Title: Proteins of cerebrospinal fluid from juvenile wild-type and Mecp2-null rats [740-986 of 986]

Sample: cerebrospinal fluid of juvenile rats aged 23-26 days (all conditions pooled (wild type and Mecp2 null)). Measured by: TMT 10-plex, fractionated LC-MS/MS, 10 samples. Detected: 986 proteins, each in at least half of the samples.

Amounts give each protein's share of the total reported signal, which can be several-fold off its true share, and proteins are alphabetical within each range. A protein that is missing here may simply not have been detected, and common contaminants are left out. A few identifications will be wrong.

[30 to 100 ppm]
* Aarsd1 – Alanyl-tRNA editing protein Aarsd1 [Q5XI97]
* Acadl – Long-chain specific acyl-CoA dehydrogenase, mitochondrial [P15650]
* Acp1 – Low molecular weight cytosolic acid phosphatase [Z4YNF4]
* Actn1 – Alpha-actinin-1 [Q6T487]
* Actn3 – Actn3 protein [B2GVB3]
* Actr2 – Actin-related protein 2 [Q5M7U6]
* Add2 – Beta-adducin [Q05764]
* Adk – Adenosine kinase [A0A0G2JSL8]
* Adprhl2 – ADP-ribosylhydrolase like 2 [B0K017]
* Aga – N(4)-(Beta-N-acetylglucosaminyl)-L-asparaginase [P30919]
* Aimp2 – Aminoacyl tRNA synthase complex-interacting multifunctional protein 2 [Q32PX2]
* Akr1b8 – Aldose reductase-like protein [Q91W30]
* Akr1c15 – Aldo-keto reductase family 1, member C15 [A0A387KC71]
* Aldh3a1 – Aldehyde dehydrogenase, dimeric NADP-preferring [P11883]
* Anxa1 – Annexin A1 [P07150]
* Anxa11 – Annexin [Q5XI77]
* Anxa7 – Annexin [Q6IRJ7]
* Ap2m1 – AP-2 complex subunit mu [P84092]
* Apoc3 – Apolipoprotein C-III [A0A0G2K8Q1]
* Aprt – Adenine phosphoribosyltransferase [P36972]
* Arih2 – RBR-type E3 ubiquitin transferase [D3ZJB8]
* Armt1 – Damage-control phosphatase ARMT1 [Q6AYT5]
* Arpc2 – Arp2/3 complex 34 kDa subunit [A0A0G2K905]
* Aspscr1 – ASPSCR1 tether for SLC2A4, UBX domain-containing [F1LR71]
* Atp1a1 – Sodium/potassium-transporting ATPase subunit alpha-1 [P06685]
* Atp6v1a – H(+)-transporting two-sector ATPase [D4A133]
* Bag3 – Bcl-2-interacting death suppressor [Q156J1]
* Blmh – Bleomycin hydrolase [A1A5L1]
* Cab39 – Calcium-binding protein 39 [A0A0G2JZH0]
* Capg – Macrophage-capping protein [Q6AYC4]
* Capn2 – Calpain-2 catalytic subunit [Q07009]
* Cast – Calpastatin [P27321]
* Cd48 – CD48 antigen [P10252]
* Cdh15 – Cadherin 15 [Q75NI5]
* Cdh5 – Cadherin-5 [F1M7E5]
* Cfp – Complement factor properdin [B0BNN4]
* Cilp – Cartilage intermediate layer protein [D3ZGB8]
* Cmpk2 – Cytidine/uridine monophosphate kinase 2 [D3ZC63]
* Cnpy2 – Canopy 2 homolog (Zebrafish) [A0JN30]
* Col12a1 – Collagen alpha-1(XII) chain [A0A0G2KAJ7]
* Col2a1 – Collagen alpha-1(II) chain [F1LRM7]
* Commd2 – COMM domain containing 2 (Predicted), isoform CRA_c [D3ZLN7]
* Comp – Cartilage oligomeric matrix protein [M0RBU0]
* Copg1 – Coatomer subunit gamma-1 [Q4AEF8]
* Cops4 – COP9 signalosome complex subunit 4 [Q68FS2]
* Coro1a – Coronin-1A [Q91ZN1]
* Cotl1 – Coactosin-like protein [B0BNA5]
* Crym – Ketimine reductase mu-crystallin [Q9QYU4]
* Ctbp1 – C-terminal binding protein 1 [Q6AZ26]
* Dag1 – Alpha-dystroglycan [F1M8K0]
* Dars – Aspartate--tRNA ligase, cytoplasmic [A9CMB7]
* Dazap1 – DAZ associated protein 1, isoform CRA_a [Q4KLZ3]
* Dbnl – Drebrin-like protein [Q9JHL4]
* Ddah2 – Putative hydrolase DDAH2 [Q6MG60]
* Ddx17 – RNA helicase [A0A096MIX2]
* Ecpas – Ecm29 proteasome adaptor and scaffold [F1M446]
* Ehd2 – EH domain-containing protein 2 [Q4V8H8]
* Eif2s2 – Eukaryotic translation initiation factor 2 subunit beta [Q6P685]
* Eif4a1 – RNA helicase [Q6P3V8]
* Eif4g1 – Eukaryotic translation initiation factor 4 gamma, 1 [D3ZU13]
* Eif6 – Eukaryotic translation initiation factor 6 [A0A0G2K110]
* Emilin1 – Elastin microfibril interfacer 1 [D3Z9E1]
* Esd – S-formylglutathione hydrolase [B0BNE5]
* Ext2 – Exostoses (Multiple) 2 (Predicted) [E9PTT2]
* F8SQR6 – Immunglobulin heavy chain variable region
* Farsa – Phenylalanine--tRNA ligase alpha subunit [Q505J8]
* Fbn2 – Fibrillin-2 [Q9WUH9]
* Fh – Fumarate hydratase, mitochondrial [P14408]
* Gbe1 – 1,4-alpha-glucan branching enzyme [A0A0G2JTB2]
* Glul – Glutamine synthetase [P09606]
* Gmppb – GDP-mannose pyrophosphorylase B [D4A746]
* Golim4 – Golgi integral membrane protein 4 [Q5BJK8]
* Gps1 – COP9 signalosome complex subunit 1 [A0A0G2JT06]
* Gsr – Glutathione-disulfide reductase [F1LRE1]
* Gstm4 – Glutathione S-transferase [B6DYQ3]
* Gtpbp1 – GTP-binding protein 1 [D2XV59]
* Hba-a2 – Globin c3 [B1H216]
* Hdhd2 – Immediate early response 3-interacting protein 1 [Q6QI86]
* Hk1 – Hexokinase-1 [P05708]
* Hnrnpa2b1 – Hnrnpa2b1 protein [B2GV69]
* Hnrnpf – Heterogeneous nuclear ribonucleoprotein F [Q794E4]
* Hspa9 – Stress-70 protein, mitochondrial [P48721]
* Htra1 – Serine protease HTRA1 [Q9QZK5]
* Hyi – Putative hydroxypyruvate isomerase [F1LZJ4]
* Iars – Isoleucyl-tRNA synthetase [F1LS86]
* Ilk – Scaffold protein ILK [Q99J82]
* Ipo7 – Importin 7 [D4AE96]
* Kars1 – Lysine--tRNA ligase [Q5XIM7]
* Kazald1 – Kazal-type serine peptidase inhibitor domain 1 [Q3ZAU4]
* Khsrp – Far upstream element-binding protein 2 [M0R961]
* Klhl40 – Kelch-like family member 40 [D4AA43]
* Kpna1 – Importin subunit alpha-5 [P83953]
* Kpna4 – Importin subunit alpha [Q56R17]
* Lama4 – Laminin subunit alpha 4 [F1LTF8]
* Lasp1 – LIM and SH3 domain protein 1 [Q99MZ8]
* Lgi3 – Leucine-rich repeat LGI family, member 3 [D3ZN61]
* Lingo1 – Lingo1 protein [Q562A6]
* LOC103689940 – Alpha-amylase [E9PSI7]
* LOC681825 – Prefoldin subunit 3 [M0R919]
* M0RBK4 – Ig-like domain-containing protein
* M0RDL2 – Ig-like domain-containing protein
* Man2b1 – Alpha-mannosidase [Q6P762]
* Man2b2 – Ab2-450 [Q7TP34]
* Mapk12 – Mitogen-activated protein kinase 12 [Q63538]
* Mapre1 – Microtubule-associated protein RP/EB family member 1 [Q66HR2]
* Mat2a – S-adenosylmethionine synthase [F1LRB8]
* Mbl1 – Mannose-binding protein A [P19999]
* Mbl2 – Mannose-binding protein C [P08661]
* Memo1 – Protein MEMO1 [Q4QQR9]
* Mri1 – Methylthioribose-1-phosphate isomerase [Q5HZE4]
* Myl11 – Myosin regulatory light chain 11 [P04466]
* Myl12b – Myosin regulatory light chain 12B [P18666]
* Myl6 – Myl6 protein [B2GV99]
* Naca – Nascent polypeptide-associated complex subunit alpha [M0R9L0]
* Nae1 – NEDD8-activating enzyme E1 regulatory subunit [Q9Z1A5]
* Nampt – Nicotinamide phosphoribosyltransferase [A0A0G2K0I3]
* Ncam2 – Fasciclin II transmembrane protein isoform [Q6RKB3]
* Ndufv2 – NADH dehydrogenase [ubiquinone] flavoprotein 2, mitochondrial [P19234]
* Negr1 – Neuronal growth regulator 1 [Q9Z0J8]
* Nit1 – Deaminated glutathione amidase [Q7TQ94]
* Nol3 – Nucleolar protein 3 [Q62881]
* Nrxn3 – Neurexin-3 [Q07310]
* Nt5c3 – 5'-nucleotidase [B2GUX5]
* Ntm – Neurotrimin [Q62718]
* Nudcd2 – NudC domain-containing protein 2 [Q5M823]
* Ogt – O-GlcNAc transferase subunit p110 [A0A0G2K3V4]
* Oxct1 – Succinyl-CoA:3-ketoacid coenzyme A transferase 1, mitochondrial [B2GV06]
* Oxsr1 – Non-specific serine/threonine protein kinase [D3ZUC9]
* P4hb – Protein disulfide-isomerase [P04785]
* Pabpc1 – Polyadenylate-binding protein 1 [Q9EPH8]
* Pabpc4 – Polyadenylate-binding protein [G3V9N0]
* Pafah1b1 – Platelet-activating factor acetylhydrolase IB subunit alpha [P63004]
* Pcsk9 – Proprotein convertase subtilisin/kexin type 9 [P59996]
* Pde12 – 2',5'-phosphodiesterase 12 [Q6AXQ5]
* Pdlim3 – PDZ and LIM domain protein 3 [Q66HS7]
* Pfkl – ATP-dependent 6-phosphofructokinase, liver type [P30835]
* Phkg1 – Phosphorylase b kinase gamma catalytic chain, skeletal muscle/heart isoform [P13286]
* Pi16 – Peptidase inhibitor 16 [D3ZGM7]
* Pla2g7 – Platelet-activating factor acetylhydrolase [Q5M7T7]
* Plod3 – Multifunctional procollagen lysine hydroxylase and glycosyltransferase LH3 [Q5U367]
* Pomgnt1 – Protein O-linked-mannose beta-1,2-N-acetylglucosaminyltransferase 1 [Q5XIN7]
* Postn – Periostin [D3ZAF5]
* Ppm1a – Protein-serine/threonine phosphatase [A0A0H2UHE5]
* Ppm1b – Protein-serine/threonine phosphatase [A0A0G2K7C6]
* Ppp1r7 – Protein phosphatase 1 regulatory subunit 7 [Q5HZV9]
* Prkar1a – cAMP-dependent protein kinase type I regulatory subunit [Q6LCA5]
* Prrt3 – Proline-rich transmembrane protein 3 [D3ZWQ0]
* Psmb5 – Proteasome subunit beta [G3V7Q6]
* Psmc1 – 26S proteasome regulatory subunit 4 [P62193]
* Psmc3 – 26S proteasome regulatory subunit 6A [Q6P6U2]
* Psmd3 – Proteasome (Prosome, macropain) 26S subunit, non-ATPase, 3 [Q5U2S7]
* Psmd7 – Proteasome (Prosome, macropain) 26S subunit, non-ATPase, 7 (Predicted) [D4AEH3]
* Ptpn11 – Tyrosine-protein phosphatase non-receptor type 11 [P41499]
* Rad23b – UV excision repair protein RAD23 homolog B [Q4KMA2]
* Rap1gds1 – RAP1, GTP-GDP dissociation stimulator 1 (Predicted), isoform CRA_a [A0A0G2K1D2]
* Rida – 2-iminobutanoate/2-iminopropanoate deaminase [P52759]
* Rpl12 – Large ribosomal subunit protein uL11 [P23358]
* Rps14 – 40S ribosomal protein S14 [Q6PDV6]
* Rps5 – 40S ribosomal protein S5 [A0A0G2K200]
* Sec14l2 – SEC14-like protein 2 [Q99MS0]
* Septin2 – Septin-2 [Q91Y81]
* Serpina10 – Protein Z-dependent protease inhibitor [Q62975]
* Shisa7 – Shisa family member 7 [D3ZPJ0]
* Slc3a2 – Amino acid transporter heavy chain SLC3A2 [Q794F9]
* Slc4a1 – Anion exchange protein [F8WFT7]
* Slit3 – Slit homolog 3 protein [F1LQL9]
* Ssc5d – Scavenger receptor cysteine-rich family member with 5 domains [D3ZPK4]
* Tbcd – Tubulin-specific chaperone D [F1M1D5]
* Tceal5 – RCG20041, isoform CRA_a [M0RDJ7]
* Tgfbi – Transforming growth factor-beta-induced protein ig-h3 [D4A8G5]
* Thtpa – Thiamine-triphosphatase [Q8CGV7]
* Thy1 – Thy-1 membrane glycoprotein [P01830]
* Tnpo1 – Transportin 1 [F1LQP9]
* Trim28 – Transcription intermediary factor 1-beta [O08629]
* Ttc38 – Tetratricopeptide repeat protein 38 [D4ACL2]
* Ube2k – E2 ubiquitin-conjugating enzyme [D3ZXS8]
* Ube2v1 – Ubiquitin-conjugating enzyme E2 variant 1-like [D3ZFY8]
* Uchl3 – Ubiquitin carboxyl-terminal hydrolase isozyme L3 [Q91Y78]
* Xpo1 – Exportin-1 [Q80U96]
* Yars1 – Tyrosine--tRNA ligase, cytoplasmic [Q4KM49]
* Ywhaq – 14-3-3 protein theta [P68255]

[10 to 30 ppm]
* Adss – Adenylosuccinate synthetase isozyme 2 [D4AEP0]
* Anxa4 – Annexin A4 [P55260]
* Ap1b1 – AP complex subunit beta [G3V9N8]
* Ap2a1 – AP-2 complex subunit alpha [D3ZUY8]
* Asah2 – Neutral ceramidase [Q91XT9]
* Bai2 – Adhesion G protein-coupled receptor B2 [D3ZN99]
* Cdh10 – Cadherin 10 [F1LR98]
* Col5a3 – Alpha 4 type V collagen [Q9JI04]
* Cops8 – COP9 signalosome complex subunit 8 [Q6P4Z9]
* Dctn2 – Dynactin subunit 2 [A0A0G2JUC7]
* Eci1 – Dodecenoyl-Coenzyme A delta isomerase (3,2 trans-enoyl-Coenzyme A isomerase) [Q68G41]
* Egflam – Pikachurin [B4F785]
* Eif5a – Eukaryotic translation initiation factor 5A-1 [Q3T1J1]
* Emc10 – ER membrane protein complex subunit 10 [Q6AYH6]
* Fkbp7 – Peptidylprolyl isomerase [D3Z9M5]
* Galnt2 – Polypeptide N-acetylgalactosaminyltransferase [B5DF50]
* Gstm7 – Glutathione transferase [A0A0G2K4U2]
* Gusb – Beta-glucuronidase [P06760]
* Ipo9 – Importin 9 [D4A857]
* Lcp1 – Lymphocyte cytosolic protein 1 [Q5XI38]
* Lgalsl – Galectin [B4F7A3]
* LOC100912012 – C-type lectin domain family 3, member B [D3ZUU6]
* LOC103694869 – Isochorismatase domain-containing protein 1 [F2Z3T7]
* LOC679312 – Tubulin beta chain [M0R8B6]
* Lrrc4c – Leucine rich repeat containing 4C (Predicted), isoform CRA_a [D3ZXT1]
* Lypla1 – Acyl-protein thioesterase 1 [P70470]
* Maneal – Mannosidase, endo-alpha-like [F1M1G2]
* Map2k6 – Mitogen-activated protein kinase kinase 6 [Q925D6]
* Metap1 – Methionine aminopeptidase [D3ZE72]
* Myh8 – Myosin-8 [F1M8F6]
* Oplah – 5-oxoprolinase [P97608]
* Parp3 [Q5U2U3]
* Pcdhgc5 – Protocadherin gamma C5 [C6JUM5]
* Pebp1 – Phosphatidylethanolamine-binding protein 1 [P31044]
* Plaa – Phospholipase A-2-activating protein [P54319]
* Plcd1 – Phosphoinositide phospholipase C [G3V9D1]
* Ppp1cc – Serine/threonine-protein phosphatase PP1-gamma catalytic subunit [P63088]
* Prdx5 – Peroxiredoxin-5, mitochondrial [Q9R063]
* Prpsap1 – Phosphoribosyl pyrophosphate synthetase-associated protein 1 [Q6AYZ7]
* Psma1 – Proteasome subunit alpha type-1 [P18420]
* Rab5b – RAB5B, member RAS oncogene family [A1L1J8]
* Rab8a – Rab8a protein [Q5M970]
* Rrm1 – Ribonucleoside-diphosphate reductase [Q5U2Q5]
* Serpinh1 – Collagen-binding protein [Q5RJR9]
* Srgn – Serglycin [P04917]
* Syncrip – Heterogeneous nuclear ribonucleoprotein Q [M0R735]
* Ubac1 – Ubiquitin-associated domain-containing protein 1 [Q5XIR9]
* Uqcrc1 – Cytochrome b-c1 complex subunit 1, mitochondrial [Q68FY0]
* Ywhab – 14-3-3 protein beta/alpha [P35213]

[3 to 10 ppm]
* Cul5 – Cullin-5 [Q9JJ31]
* Dnm1l – Dynamin-1-like protein [O35303]
* Hadha – Trifunctional enzyme subunit alpha, mitochondrial [Q64428]
* Hagh – Hydroxyacyl glutathione hydrolase [F1LQI1]
* Lgals9 – Galectin [Q6P7Q6]
* Lgmn – Asparaginyl endopeptidase [Q5PPG2]
* Myh7 – Myosin-7 [G3V8B0]
* Naa38 – U6 snRNA-associated Sm-like protein LSm8 [B2RZB6]
* Naprt1 – Nicotinate phosphoribosyltransferase [G3V709]
* Ndrg2 – N-myc downstream-regulated gene 2 protein [A0A0G2JSV0]
* Rabggta – Geranylgeranyl transferase type-2 subunit alpha [Q08602]
* RGD1565363 – BolA family member 2 [D4A9P7]
* Scrn3 – Secernin 3 [A0A0G2K189]
* Tbc1d13 – TBC1 domain family, member 13 [D4AEG7]
* Ube3a – Ubiquitin-protein ligase E3A [A0A0G2JTH7]
* Ybx1 – Y-box-binding protein 1 [Q3ZAV2]

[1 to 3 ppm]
* Dctn4 – Dynactin subunit 4 [Q9QUR2]